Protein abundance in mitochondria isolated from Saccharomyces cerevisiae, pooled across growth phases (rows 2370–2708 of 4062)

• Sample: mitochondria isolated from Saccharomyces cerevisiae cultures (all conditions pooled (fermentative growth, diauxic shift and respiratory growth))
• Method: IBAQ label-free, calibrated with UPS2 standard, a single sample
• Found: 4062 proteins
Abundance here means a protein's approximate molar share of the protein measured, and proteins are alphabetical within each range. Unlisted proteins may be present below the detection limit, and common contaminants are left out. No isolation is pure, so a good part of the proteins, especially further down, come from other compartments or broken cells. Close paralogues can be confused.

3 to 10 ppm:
• ACF4 (Assembly-complementing factor 4)
• ADR1 (Regulatory protein ADR1): known location: nucleus
• AGE2 (ADP-ribosylation factor GTPase-activating protein effector protein 2): known location: cytoplasm and Golgi
• AIM29 (Altered inheritance rate of mitochondria protein 29): known location: cytoplasm
• ALD2 (Aldehyde dehydrogenase [NAD(P)+] 1): known location: cytoplasm
• ALG14 (UDP-N-acetylglucosamine transferase subunit ALG14): known location: endoplasmic reticulum and nucleus
• ALG7 (UDP-N-acetylglucosamine--dolichyl-phosphate N-acetylglucosaminephosphotransferase): known location: endoplasmic reticulum
• ALR1 (Magnesium transporter ALR1): known location: cell membrane
• APM1 (AP-1 complex subunit mu-1-I): known location: cytoplasmic vesicle and clathrin-coated vesicle membrane
• ARD1 (N-terminal acetyltransferase A complex catalytic subunit ARD1): known location: cytoplasm
• ARI1 (NADPH-dependent aldehyde reductase ARI1): known location: cytoplasm and nucleus
• ARL1 (ADP-ribosylation factor-like protein 1): known location: Golgi
• ART10 (Arrestin-related trafficking adapter 10): known location: cytoplasm
• ATG22 (Autophagy-related protein 22): known location: vacuole
• ATP22 (Mitochondrial translation factor ATP22): known location: mitochondrion
• AVL9 (Late secretory pathway protein AVL9): known location: cytoplasm
• BER1 (SRR1-like protein BER1): known location: cytoplasm and cytoskeleton
• BFR2 (Protein BFR2): known location: nucleus and nucleolus
• BNA7 (Kynurenine formamidase)
• BOI1 (BEM1-interacting protein 1): known location: bud and bud neck
• BOI2 (BEM1-interacting protein 2): known location: bud and bud neck
• BUD20 (Bud site selection protein 20): known location: nucleus and cytoplasm
• BUD3 (Bud site selection protein 3)
• CAB1 (Pantothenate kinase CAB1): known location: cytoplasm and nucleus
• CAC2 (Chromatin assembly factor 1 subunit B): known location: nucleus
• CAF120 (CCR4-NOT transcriptional complex subunit CAF120): known location: cytoplasm and nucleus
• CBF2 (Centromere DNA-binding protein complex CBF3 subunit A): known location: nucleus and chromosome
• CBP1 (Cytochrome B pre-mRNA-processing protein 1): known location: mitochondrion
• CCR4 (CCR4-Not complex 3'-5'-exoribonuclease subunit Ccr4): known location: cytoplasm and nucleus
• CDC73 (Cell division control protein 73): known location: nucleus and nucleoplasm
• CEX1 (Cytoplasmic export protein 1): known location: cytoplasm
• CGI121 (EKC/KEOPS complex subunit CGI121): known location: nucleus and chromosome
• CHS1 (Chitin synthase 1): known location: cell membrane
• CHS2 (Chitin synthase 2): known location: membrane
• CKI1 (Choline kinase): known location: cytoplasm
• CLA4 (Serine/threonine-protein kinase CLA4)
• CLP1 (mRNA cleavage and polyadenylation factor CLP1): known location: nucleus
• COG7 (Conserved oligomeric Golgi complex subunit 7): known location: Golgi
• COS9 (Protein COS9): known location: membrane
• CPR2 (Peptidyl-prolyl cis-trans isomerase B): known location: secreted
• CRZ1 (Transcriptional regulator CRZ1): known location: nucleus and cytoplasm
• CSE4 (Histone H3-like centromeric protein CSE4): known location: nucleus and chromosome
• CSL4 (Exosome complex component CSL4): known location: cytoplasm and nucleus
• DBF2 (Cell cycle protein kinase DBF2): known location: cytoplasm and cytoskeleton
• DBP6 (ATP-dependent RNA helicase DBP6): known location: nucleus and nucleolus
• DBP9 (ATP-dependent RNA helicase DBP9): known location: nucleus and nucleolus
• DEP1 (Transcriptional regulatory protein DEP1): known location: cytoplasm and nucleus
• DET1 (Broad-range acid phosphatase DET1): known location: cytoplasm and nucleus
• DMA1 (E3 ubiquitin-protein ligase DMA1): known location: cytoplasm
• DMA2 (E3 ubiquitin-protein ligase DMA2): known location: cytoplasm
• DRE2 (Fe-S cluster assembly protein DRE2): known location: cytoplasm and mitochondrion
• DSC3 (DSC E3 ubiquitin ligase complex subunit 3): known location: endoplasmic reticulum
• DSL1 (Protein transport protein DSL1): known location: endoplasmic reticulum
• DUS1 (tRNA-dihydrouridine(16/17) synthase [NAD(P)(+)])
• ECM1 (Shuttling pre-60S factor ECM1): known location: nucleus and nucleolus
• EFM4 (Protein-lysine N-methyltransferase EFM4): known location: cytoplasm
• ELC1 (Elongin-C): known location: cytoplasm and nucleus
• ELP2 (Elongator complex protein 2): known location: cytoplasm and nucleus
• ENT5 (Epsin-5): known location: cytoplasm and endosome membrane
• ENV9 (Probable oxidoreductase ENV9): known location: lipid droplet and membrane
• EPT1 (Choline/ethanolaminephosphotransferase 1): known location: Golgi
• ERB1 (Ribosome biogenesis protein ERB1): known location: nucleus and nucleolus
• ERG12 (Mevalonate kinase): known location: cytoplasm and cytosol
• ERP6 (Protein ERP6): known location: endoplasmic reticulum
• ERV2 (FAD-linked sulfhydryl oxidase ERV2): known location: endoplasmic reticulum
• EXO70 (Exocyst complex component EXO70): known location: cytoplasmic vesicle and secretory vesicle
• FAD1 (Flavin adenine dinucleotide synthase): known location: cytoplasm
• FAR10 (Factor arrest protein 10): known location: membrane
• FAR11 (Factor arrest protein 11)
• FAU1 (5-formyltetrahydrofolate cyclo-ligase): known location: mitochondrion
• FCF2 (rRNA-processing protein FCF2): known location: nucleus and nucleolus
• FOL3 (Dihydrofolate synthetase): known location: cytoplasm
• FPK1 (Flippase kinase 1): known location: cytoplasm and cell membrane
• FRQ1 (Calcium-binding protein NCS-1): known location: bud membrane
• FTR1 (Plasma membrane iron permease): known location: membrane
• FUN30 (ATP-dependent helicase FUN30): known location: nucleus and chromosome
• GAL11 (Mediator of RNA polymerase II transcription subunit 15): known location: nucleus
• GAL83 (SNF1 protein kinase subunit beta-3): known location: cytoplasm and nucleus
• GAS5 (1,3-beta-glucanosyltransferase GAS5): known location: secreted and cell wall
• GCD6 (Translation initiation factor eIF2B subunit epsilon): known location: cytoplasm and cytosol
• GCN3 (Translation initiation factor eIF2B subunit alpha): known location: cytoplasm and cytosol
• GGA1 (ADP-ribosylation factor-binding protein GGA1): known location: Golgi
• GNA1 (Glucosamine 6-phosphate N-acetyltransferase)
• GPC1 (Glycerophosphocholine acyltransferase 1): known location: membrane
• GSH2 (Glutathione synthetase GSH2)
• GSY1 (Glycogen [starch] synthase isoform 1)
• GYP8 (GTPase-activating protein GYP8)
• HBS1 (Elongation factor 1 alpha-like protein): known location: cytoplasm
• HCS1 (DNA polymerase alpha-associated DNA helicase A): known location: cytoplasm and nucleus
• HEM13 (Oxygen-dependent coproporphyrinogen-III oxidase): known location: cytoplasm
• HER1 (HMG2-induced ER-remodeling protein 1): known location: cytoplasm
• HGH1 (Protein HGH1)
• HMI1 (ATP-dependent DNA helicase HMI1, mitochondrial): known location: mitochondrion
• HPA3 (D-amino-acid N-acetyltransferase HPA3): known location: cytoplasm and nucleus
• HRB1 (Serine/arginine (SR)-type shuttling mRNA binding protein HRB1): known location: cytoplasm and nucleus
• HRD1 (ERAD-associated E3 ubiquitin-protein ligase HRD1): known location: endoplasmic reticulum
• HSF1 (Heat shock transcription factor): known location: nucleus
• HTD2 (Hydroxyacyl-thioester dehydratase type 2, mitochondrial): known location: mitochondrion
• HYM1 (Protein HYM1)
• IES2 (Ino eighty subunit 2): known location: nucleus
• IKI3 (Elongator complex protein 1): known location: cytoplasm and nucleus
• IMA4 (Oligo-1,6-glucosidase IMA4)
• INO2 (Protein INO2): known location: nucleus
• INP53 (Polyphosphatidylinositol phosphatase INP53): known location: cytoplasm
• IRC22 (Increased recombination centers protein 22): known location: endoplasmic reticulum
• IZH2 (ADIPOR-like receptor IZH2): known location: membrane
• KEX1 (Pheromone-processing carboxypeptidase KEX1): known location: Golgi
• KIN4 (Serine/threonine-protein kinase KIN4)
• KRI1 (Protein KRI1): known location: nucleus and nucleolus
• KTR4 (Probable mannosyltransferase KTR4): known location: membrane
• KTR6 (Mannosyltransferase KTR6): known location: membrane
• LCB5 (Sphingoid long chain base kinase 5): known location: Golgi
• LRG1 (Rho-GTPase-activating protein LRG1): known location: cytoplasm and bud
• LRS4 (Monopolin complex subunit LRS4): known location: nucleus and nucleolus
• LSG1 (Large subunit GTPase 1): known location: cytoplasm
• MAD1 (Spindle assembly checkpoint component MAD1): known location: nucleus
• MAK11 (Protein MAK11): known location: nucleus and nucleolus
• MAK21 (Ribosome biogenesis protein MAK21): known location: nucleus and nucleolus
• MCD1 (Sister chromatid cohesion protein 1): known location: nucleus and chromosome
• MCM16 (Inner kinetochore subunit MCM16): known location: nucleus and chromosome
• MDM31 (Mitochondrial distribution and morphology protein 31): known location: mitochondrion
• MDM32 (Mitochondrial distribution and morphology protein 32): known location: mitochondrion
• MED4 (Mediator of RNA polymerase II transcription subunit 4): known location: nucleus
• MET13 (Methylenetetrahydrofolate reductase 2)
• MET16 (Phosphoadenosine phosphosulfate reductase)
• MET18 (DNA repair/transcription protein MET18/MMS19): known location: nucleus
• MET2 (Homoserine O-acetyltransferase): known location: cytoplasm
• MFM1 (Mitochondrial inner membrane magnesium transporter MFM1): known location: mitochondrion
• MFT1 (THO complex subunit MFT1): known location: nucleus
• MGL2 (Monoacylglycerol lipase)
• MGT1 (Methylated-DNA--protein-cysteine methyltransferase): known location: nucleus
• MMS2 (Ubiquitin-conjugating enzyme variant MMS2)
• MNE1 (Protein MNE1)
• MNN1 (Alpha-1,3-mannosyltransferase MNN1): known location: Golgi
• MPP10 (U3 small nucleolar RNA-associated protein MPP10): known location: nucleus and nucleolus
• MPS3 (Spindle pole body assembly component MPS3): known location: nucleus and cytoplasm
• MRC1 (Mediator of replication checkpoint protein 1): known location: nucleus
• MRS6 (Rab proteins geranylgeranyltransferase component A)
• MRX8 (MIOREX complex component 8): known location: mitochondrion
• MSN1 (Protein MSN1): known location: nucleus
• MSS1 (tRNA modification GTPase MSS1, mitochondrial): known location: mitochondrion
• MST28 (Multicopy suppressor of SEC21 protein 28): known location: endoplasmic reticulum and Golgi
• MTR4 (ATP-dependent RNA helicase DOB1): known location: nucleus
• MUP1 (High-affinity methionine permease): known location: membrane
• NAT1 (N-terminal acetyltransferase A complex subunit NAT1): known location: cytoplasm
• NAT3 (N-terminal acetyltransferase B complex catalytic subunit NAT3): known location: cytoplasm
• NBA1 (Protein NBA1): known location: bud neck and cytoplasm
• NBP2 (NAP1-binding protein 2): known location: cytoplasm
• NEM1 (Nuclear envelope morphology protein 1): known location: endoplasmic reticulum and nucleus
• NGG1 (SAGA complex subunit NGG1): known location: nucleus
• NHA1 (Na(+)/H(+) antiporter): known location: cell membrane
• NNF2 (Protein NNF2): known location: endoplasmic reticulum
• NOP15 (Ribosome biogenesis protein 15): known location: cytoplasm and nucleus
• NOT5 (General negative regulator of transcription subunit 5): known location: cytoplasm and nucleus
• NPR2 (Nitrogen permease regulator 2): known location: vacuole
• NTH1 (Cytosolic neutral trehalase): known location: cytoplasm
• NTR2 (Pre-mRNA-splicing factor NTR2): known location: cytoplasm and nucleus
• NUP85 (Nucleoporin NUP85): known location: nucleus and nuclear pore complex
• OSH3 (Oxysterol-binding protein homolog 3): known location: cytoplasm and endoplasmic reticulum
• OXP1 (5-oxoprolinase): known location: cytoplasm
• PBA1 (Proteasome chaperone 1): known location: cytoplasm
• PBP2 (PAB1-binding protein 2): known location: nucleus
• PCC1 (EKC/KEOPS complex subunit PCC1): known location: nucleus and chromosome
• PDC2 (Protein PDC2)
• PDS5 (Sister chromatid cohesion protein PDS5): known location: nucleus
• PEP8 (Carboxypeptidase Y-deficient protein 8)
• PET111 (Protein PET111, mitochondrial): known location: mitochondrion
• PEX10 (Peroxisome biogenesis factor 10): known location: peroxisome
• PEX15 (Peroxisomal membrane protein PEX15): known location: peroxisome and endoplasmic reticulum
• PEX17 (Peroxisomal membrane protein PEX17): known location: peroxisome
• PEX22 (Peroxisome assembly protein 22): known location: peroxisome
• PEX4 (Ubiquitin-conjugating enzyme E2-21 kDa): known location: peroxisome
• PHO2 (Regulatory protein PHO2): known location: nucleus
• PKH1 (Serine/threonine-protein kinase PKH1)
• PLP2 (Phosducin-like protein 2): known location: cytoplasm
• PMT3 (Dolichyl-phosphate-mannose--protein mannosyltransferase 3): known location: endoplasmic reticulum
• POA1 (ADP-ribose 1''-phosphate phosphatase)
• POL5 (rDNA transcriptional regulator POL5): known location: nucleus and nucleolus
• POP6 (Ribonucleases P/MRP protein subunit POP6): known location: nucleus
• PPG1 (Serine/threonine-protein phosphatase PP2A-like PPG1)
• PPT1 (Serine/threonine-protein phosphatase T): known location: nucleus
• PPX1 (Polyphosphatase)
• PRO1 (Glutamate 5-kinase): known location: cytoplasm
• PRS1 (Ribose-phosphate pyrophosphokinase 1): known location: cytoplasm
• PRS4 (Ribose-phosphate pyrophosphokinase 4): known location: cytoplasm
• PSD2 (Phosphatidylserine decarboxylase proenzyme 2): known location: Golgi and endosome membrane
• PSE1 (Importin subunit beta-3): known location: cytoplasm and nucleus
• PTP1 (Tyrosine-protein phosphatase 1): known location: cytoplasm
• PUS4 (tRNA pseudouridine synthase 4): known location: nucleus and mitochondrion
• PUS6 (tRNA pseudouridine(31) synthase): known location: cytoplasm and mitochondrion
• PXR1 (Protein PXR1): known location: nucleus and nucleolus
• RAD59 (DNA repair protein RAD59): known location: nucleus
• RCL1 (rRNA processing protein RCL1): known location: nucleus and nucleolus
• RCO1 (Transcriptional regulatory protein RCO1): known location: nucleus
• RFC4 (Replication factor C subunit 4): known location: nucleus
• RFT1 (Man(5)GlcNAc(2)-PP-dolichol translocation protein RFT1): known location: endoplasmic reticulum
• RGD2 (Rho-GTPase-activating protein RGD2)
• RHB1 (GTP-binding protein RHB1): known location: cell membrane
• RIB5 (Riboflavin synthase)
• RIT1 (tRNA A64-2'-O-ribosylphosphate transferase)
• RPC11 (DNA-directed RNA polymerase III subunit RPC10): known location: nucleus and nucleolus
• RPC17 (DNA-directed RNA polymerase III subunit RPC9): known location: nucleus
• RPC82 (DNA-directed RNA polymerase III subunit RPC3): known location: cytoplasm and nucleus
• RPE1 (Ribulose-phosphate 3-epimerase): known location: cytoplasm
• RPF1 (Ribosome production factor 1): known location: nucleus and nucleolus
• RPF2 (Ribosome biogenesis protein RPF2): known location: nucleus and nucleolus
• RQC2 (Ribosome quality control complex subunit 2): known location: cytoplasm
• RRG7 (Required for respiratory growth protein 7, mitochondrial): known location: mitochondrion
• RRP43 (Exosome complex component RRP43): known location: cytoplasm and nucleus
• RTF1 (RNA polymerase-associated protein RTF1): known location: nucleus and nucleoplasm
• RTK1 (Probable serine/threonine-protein kinase RTK1)
• RTT103 (Regulator of Ty1 transposition protein 103): known location: nucleus
• SAS5 (Something about silencing protein 5): known location: nucleus
• SCD6 (Protein SCD6): known location: cytoplasm and p-body
• SEC10 (Exocyst complex component SEC10)
• SEC16 (COPII coat assembly protein SEC16): known location: endoplasmic reticulum
• SEC5 (Exocyst complex component SEC5)
• SEC65 (Signal recognition particle subunit SEC65): known location: cytoplasm
• SEC8 (Exocyst complex component SEC8): known location: cytoplasm and cell membrane
• SER2 (Phosphoserine phosphatase)
• SGT1 (Protein SGT1)
• SGV1 (Serine/threonine-protein kinase BUR1): known location: nucleus
• SIP2 (SNF1 protein kinase subunit beta-2): known location: cytoplasm and cell membrane
• SIP5 (Protein SIP5): known location: cytoplasm
• SIR3 (Regulatory protein SIR3): known location: nucleus
• SIR4 (Regulatory protein SIR4): known location: nucleus
• SKI8 (Antiviral protein SKI8): known location: cytoplasm and nucleus
• SKN7 (Transcription factor SKN7): known location: nucleus
• SKO1 (CRE-binding bZIP protein SKO1): known location: nucleus
• SKT5 (Chitin synthase regulator SKT5): known location: cell membrane
• SMC1 (Structural maintenance of chromosomes protein 1): known location: nucleus and chromosome
• SMC2 (Structural maintenance of chromosomes protein 2): known location: nucleus and cytoplasm
• SMC4 (Structural maintenance of chromosomes protein 4): known location: nucleus and cytoplasm
• SMI1 (Cell wall assembly regulator SMI1): known location: nucleus
• SMY1 (Kinesin-related protein SMY1): known location: cytoplasm and cytoskeleton
• SMY2 (Protein SMY2): known location: cytoplasm
• SNF12 (Transcription regulatory protein SNF12): known location: nucleus
• SNF5 (SWI/SNF chromatin-remodeling complex subunit SNF5): known location: nucleus
• SNF6 (Transcription regulatory protein SNF6): known location: nucleus
• SNG1 (Nitrosoguanidine resistance protein SNG1): known location: membrane
• SNX3 (Sorting nexin-3): known location: cytoplasm and Golgi
• SOL4 (6-phosphogluconolactonase 4): known location: cytoplasm
• SOP4 (Protein SOP4): known location: endoplasmic reticulum
• SPB1 (27S pre-rRNA (guanosine(2922)-2'-O)-methyltransferase): known location: nucleus and nucleolus
• SPT6 (Transcription elongation factor SPT6): known location: nucleus and chromosome
• SPT8 (SAGA complex subunit SPT8): known location: nucleus
• SRF1 (Regulator of phospholipase D SRF1): known location: membrane
• STE12 (Protein STE12): known location: nucleus
• STE20 (Serine/threonine-protein kinase STE20): known location: cytoplasm and nucleus
• STL1 (Sugar transporter STL1): known location: membrane
• SUC2 (Invertase 2): known location: cytoplasm and secreted
• SUM1 (Suppressor of mar1-1 protein): known location: nucleus
• SWC3 (SWR1-complex protein 3): known location: nucleus
• SWC5 (SWR1-complex protein 5): known location: nucleus
• SWP82 (SWI/SNF global transcription activator complex subunit SWP82): known location: nucleus
• SXM1 (Importin beta SMX1): known location: cytoplasm and nucleus
• TAE1 (Alpha N-terminal protein methyltransferase 1): known location: cytoplasm
• TAF3 (Transcription initiation factor TFIID subunit 3): known location: nucleus
• TAF7 (Transcription initiation factor TFIID subunit 7): known location: nucleus
• TCA17 (TRAPP-associated protein TCA17): known location: Golgi
• TCO89 (Target of rapamycin complex 1 subunit TCO89): known location: cell membrane and vacuole
• TDA3 (Putative oxidoreductase TDA3): known location: cytoplasm and late endosome
• TFB4 (General transcription and DNA repair factor IIH subunit TFB4): known location: nucleus
• TFC1 (Transcription factor tau 95 kDa subunit): known location: nucleus
• TFC8 (Transcription factor tau 60 kDa subunit): known location: nucleus
• TFS1 (Carboxypeptidase Y inhibitor): known location: cytoplasm
• TGL1 (Sterol esterase TGL1): known location: lipid droplet and membrane
• TIF4632 (Eukaryotic initiation factor 4F subunit p130): known location: cytoplasm
• TMA108 (Protein TMA108): known location: cytoplasm
• TMA16 (Translation machinery-associated protein 16): known location: nucleus
• TMA46 (Translation machinery-associated protein 46): known location: cytoplasm
• TOA1 (Transcription initiation factor IIA large subunit): known location: cytoplasm and nucleus
• TPC1 (Mitochondrial thiamine pyrophosphate carrier 1): known location: mitochondrion
• TRA1 (SAGA complex/NuA4 acetyltransferase complex subunit TRA1): known location: nucleus
• TRS23 (Trafficking protein particle complex subunit 23): known location: Golgi and endoplasmic reticulum
• TUL1 (Transmembrane E3 ubiquitin-protein ligase 1): known location: Golgi
• UBP3 (Ubiquitin carboxyl-terminal hydrolase 3)
• UBX6 (UBX domain-containing protein 6)
• UFD2 (E4 ubiquitin-protein ligase UFD2): known location: cytoplasm and nucleus
• UPS1 (Protein UPS1, mitochondrial): known location: mitochondrion
• URA4 (Dihydroorotase)
• URB1 (Nucleolar pre-ribosomal-associated protein 1): known location: nucleus and nucleolus
• URB2 (Nucleolar pre-ribosomal-associated protein 2): known location: nucleus and nucleolus
• USA1 (U1 SNP1-associating protein 1): known location: endoplasmic reticulum
• UTP18 (U3 small nucleolar RNA-associated protein 18): known location: nucleus and nucleolus
• UTP20 (U3 small nucleolar RNA-associated protein 20): known location: cytoplasm and nucleus
• UTP21 (U3 small nucleolar RNA-associated protein 21): known location: nucleus and nucleolus
• UTP9 (U3 small nucleolar RNA-associated protein 9): known location: nucleus and nucleolus
• VHC1 (Vacuolar cation-chloride cotransporter 1): known location: vacuole
• VPS16 (Vacuolar protein sorting-associated protein 16): known location: cytoplasm and vacuole
• VPS33 (Vacuolar protein sorting-associated protein 33): known location: vacuole
• VPS41 (Vacuolar protein sorting-associated protein 41): known location: vacuole
• VPS5 (Vacuolar protein sorting-associated protein 5): known location: cytoplasm and Golgi
• VPS54 (Vacuolar protein sorting-associated protein 54): known location: Golgi and endosome membrane
• VPS64 (Vacuolar protein sorting-associated protein 64): known location: endoplasmic reticulum
• WSC2 (Cell wall integrity and stress response component 2): known location: cell membrane
• XPT1 (Xanthine phosphoribosyltransferase 1): known location: cytoplasm
• YAP3 (AP-1-like transcription factor YAP3): known location: cytoplasm and nucleus
• YBL036C (Pyridoxal phosphate homeostasis protein): known location: cytoplasm and nucleus
• YBL055C (Deoxyribonuclease Tat-D): known location: cytoplasm
• YBL086C (Uncharacterized protein YBL086C)
• YBR085C-A (Uncharacterized protein YBR085C-A): known location: cytoplasm and nucleus
• YCH1 (CDC25-like phosphatase YCH1): known location: cytoplasm and nucleus
• YCL012C (UPF0357 protein YCL012C)
• YCR023C (Major facilitator superfamily domain-containing protein YCR023C): known location: membrane
• YCR043C (Uncharacterized protein YCR043C)
• YCR051W (Ankyrin repeat-containing protein YCR051W)
• YCR087C-A (UPF0743 protein YCR087C-A): known location: nucleus and nucleolus
• YCR090C (UPF0587 protein YCR090C)
• YDL144C (Uncharacterized protein YDL144C): known location: cytoplasm and nucleus
• YDR262W (FAS1 domain-containing protein YDR262W): known location: vacuole
• YEL043W (Uncharacterized protein YEL043W)
• YER134C (Putative magnesium-dependent phosphatase YER134C): known location: cytoplasm and nucleus
• YGL185C (Putative 2-hydroxyacid dehydrogenase YGL185C)
• YGR017W (Uncharacterized protein YGR017W)
• YGR237C (Uncharacterized protein YGR237C)
• YGR283C (Putative methyltransferase YGR283C): known location: nucleus and nucleolus
• YHR122W (MIP18 family protein YHR122W)
• YHR202W (Uncharacterized protein YHR202W): known location: vacuole
• YJL055W (LOG family protein YJL055W)
• YJL213W (Uncharacterized protein YJL213W)
• YKL023W (Uncharacterized protein YKL023W): known location: cytoplasm
• YKL107W (Uncharacterized oxidoreductase YKL107W): known location: membrane
• YLR281C (Uncharacterized peptide chain release factor-like protein YLR281C, mitochondrial): known location: mitochondrion
• YLR419W (Putative ATP-dependent RNA helicase YLR419W): known location: cytoplasm
• YML020W (Uncharacterized protein YML020W)
• YMR027W (Damage-control phosphatase YMR027W)
• YMR160W (Uncharacterized protein YMR160W)
• YMR310C (Putative methyltransferase YMR310C): known location: nucleus
• YNL108C (Uncharacterized protein YNL108C)
• YNR048W (Phospholipid-transporting ATPase accessory subunit CRF1): known location: Golgi
• YOL114C (Putative uncharacterized protein YOL114C)
• YOR097C (Uncharacterized protein YOR097C): known location: membrane
• YPI1 (Type 1 phosphatases regulator YPI1): known location: nucleus
• YPL150W (Putative serine/threonine-protein kinase YPL150W)
• YPL245W (Uncharacterized protein YPL245W): known location: cytoplasm and nucleus
• YRA2 (RNA annealing protein YRA2): known location: nucleus
• YSP2 (Membrane-anchored lipid-binding protein YSP2): known location: mitochondrion and endoplasmic reticulum
• ZRT3 (Zinc-regulated transporter 3): known location: vacuole